Proximity partners of the FOXL1 transcription factor in human 293T cells (TurboID)

The forkhead transcription factor FOXL1 was fused to the biotin ligase TurboID and expressed in human 293T cells. After a short biotin pulse, proteins near the fusion were enriched on streptavidin and compared with pull-downs from cells expressing TurboID alone. The experiment is part of a survey of how FOX proteins engage the Wnt/β-catenin transcriptional machinery.

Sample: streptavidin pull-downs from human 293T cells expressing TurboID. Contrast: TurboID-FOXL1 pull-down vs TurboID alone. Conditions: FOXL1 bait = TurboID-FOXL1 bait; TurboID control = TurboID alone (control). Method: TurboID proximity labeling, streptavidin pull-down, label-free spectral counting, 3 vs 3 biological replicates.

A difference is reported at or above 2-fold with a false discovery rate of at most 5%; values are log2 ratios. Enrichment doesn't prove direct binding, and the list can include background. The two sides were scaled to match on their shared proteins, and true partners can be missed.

Of 2944 proteins tested, 51 were enriched.

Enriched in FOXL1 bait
- Bromodomain adjacent to zinc finger domain protein 2A (BAZ2A) [Q9UIF9]: +3.6, 3/3 agree, q=0.006
- Chromodomain-helicase-DNA-binding protein 7 (CHD7) [Q9P2D1]: +3.3, 3/3 agree, q=0.02
- Zinc finger protein 318 (ZNF318) [Q5VUA4]: +3.2, 3/3 agree, q=0.02
- E1A-binding protein p400 (EP400) [Q96L91]: +2.8, 3/3 agree, q=0.05
- G patch domain-containing protein 1 (GPATCH1) [Q9BRR8]: +2.8, 3/3 agree, q=0.05
- Serine/arginine-rich splicing factor 9 (SRSF9) [Q13242]: +2.7, 3/3 agree, q=0.006
- Mitotic spindle assembly checkpoint protein MAD1 (MAD1L1) [Q9Y6D9]: +2.7, 3/3 agree, q=0.02
- DNA topoisomerase 2-binding protein 1 (TOPBP1) [Q92547]: +2.7, 3/3 agree, q=0.04
- Chromosome alignment-maintaining phosphoprotein 1 (CHAMP1) [Q96JM3]: +2.6, 3/3 agree, q=0.02
- Thioredoxin-like protein 1 (TXNL1) [O43396]: +2.6, 3/3 agree, q=0.04
- Nucleosome-remodeling factor subunit BPTF (BPTF) [Q12830]: +2.5, 3/3 agree, q=0.02
- E3 ubiquitin-protein ligase UBR5 (UBR5) [O95071]: +2.5, 3/3 agree, q=0.006
- Splicing factor, suppressor of white-apricot homolog (SFSWAP) [Q12872]: +2.4, 3/3 agree, q=0.03
- Clathrin heavy chain 1 (CLTC) [Q00610]: +2.3, 3/3 agree, q=0.008
- Nuclear receptor corepressor 1 (NCOR1) [O75376]: +2.2, 3/3 agree, q=0.03
- Proliferation marker protein Ki-67 (MKI67) [P46013]: +2.2, 3/3 agree, q=0.004
- Transducin-like enhancer protein 4 (TLE4) [Q04727]: +2.1, 3/3 agree, q=0.04
- Serine/threonine-protein phosphatase 1 regulatory subunit 10 (PPP1R10) [Q96QC0]: +2.1, 3/3 agree, q=0.02
- Chromosome-associated kinesin KIF4A (KIF4A) [O95239]: +2.1, 3/3 agree, q=0.04
- Protein SCAF11 (SCAF11) [Q99590]: +2.0, 3/3 agree, q=0.05
- RNA polymerase II-associated factor 1 homolog (PAF1) [Q8N7H5]: +2.0, 3/3 agree, q=0.03
- Protein SON (SON) [P18583]: +1.9, 3/3 agree, q=0.03
- E3 SUMO-protein ligase RanBP2 (RANBP2) [P49792]: +1.9, 3/3 agree, q=0.003
- Death-inducer obliterator 1 (DIDO1) [Q9BTC0]: +1.8, 3/3 agree, q=0.01
- E3 ubiquitin-protein ligase RBBP6 (RBBP6) [Q7Z6E9]: +1.8, 3/3 agree, q=0.04
- DnaJ homolog subfamily C member 7 (DNAJC7) [Q99615]: +1.8, 3/3 agree, q=0.008
- SURP and G-patch domain-containing protein 2 (SUGP2) [Q8IX01]: +1.8, 3/3 agree, q=0.01
- Zinc finger protein 629 (ZNF629) [Q9UEG4]: +1.8, 3/3 agree, q=0.04
- Transcription elongation factor SPT5 (SUPT5H) [O00267]: +1.8, 3/3 agree, q=0.03
- Chromodomain-helicase-DNA-binding protein 4 (CHD4) [Q14839]: +1.7, 3/3 agree, q=0.003
- Host cell factor 1 (HCFC1) [P51610]: +1.7, 3/3 agree, q=0.02
- General transcription factor II-I (GTF2I) [P78347]: +1.6, 3/3 agree, q=0.03
- Msx2-interacting protein (SPEN) [Q96T58]: +1.6, 3/3 agree, q=0.05
- DnaJ homolog subfamily B member 1 (DNAJB1) [P25685]: +1.5, 3/3 agree, q=0.03
- SWI/SNF-related matrix-associated actin-dependent regulator of chromatin subfamily A member 5 (SMARCA5) [O60264]: +1.5, 3/3 agree, q=0.01
- Heat shock 70 kDa protein 1B (HSPA1B) [P0DMV9]: +1.5, 3/3 agree, q=0.004
- Kinesin-like protein KIF22 (KIF22) [Q14807]: +1.4, 3/3 agree, q=0.03
- Splicing factor 45 (RBM17) [Q96I25]: +1.4, 3/3 agree, q=0.04
- Tyrosine-protein kinase BAZ1B (BAZ1B) [Q9UIG0]: +1.4, 3/3 agree, q=0.04
- E3 ubiquitin-protein ligase BRE1B (RNF40) [O75150]: +1.4, 3/3 agree, q=0.04
- Pyruvate carboxylase, mitochondrial (PC) [P11498]: +1.4, 3/3 agree, q=0.02
- U2 snRNP-associated SURP motif-containing protein (U2SURP) [O15042]: +1.4, 3/3 agree, q=0.03
- RNA-binding protein 4 (RBM4) [Q9BWF3]: +1.3, 3/3 agree, q=0.04
- Transcriptional repressor p66-alpha (GATAD2A) [Q86YP4]: +1.2, 3/3 agree, q=0.05
- Zinc finger protein 638 (ZNF638) [Q14966]: +1.2, 3/3 agree, q=0.04
- Heat shock protein beta-1 (HSPB1) [P04792]: +1.2, 3/3 agree, q=0.03
- Nuclear pore complex protein Nup153 (NUP153) [P49790]: +1.1, 3/3 agree, q=0.03
- Calcium homeostasis endoplasmic reticulum protein (CHERP) [Q8IWX8]: +1.1, 3/3 agree, q=0.03
- Probable ATP-dependent RNA helicase DDX46 (DDX46) [A0A0C4DG89]: +1.1, 3/3 agree, q=0.05
- U4/U6.U5 tri-snRNP-associated protein 1 (SART1) [O43290]: +1.0, 3/3 agree, q=0.04

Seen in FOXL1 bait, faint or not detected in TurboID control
- Forkhead box protein L1 (FOXL1) [Q12952]: 3/3 replicates

The chaperones DNAJB1, DNAJC7 and HSPB1 are enriched. This suggests that chaperones engage the overexpressed fusion, and these are not necessarily functional partners. The nuclear hits include the chromatin regulators BAZ2A, CHD7 and EP400 and the corepressors TLE4 and NCOR1; TLE family proteins are known repressors of TCF/LEF-driven Wnt target genes.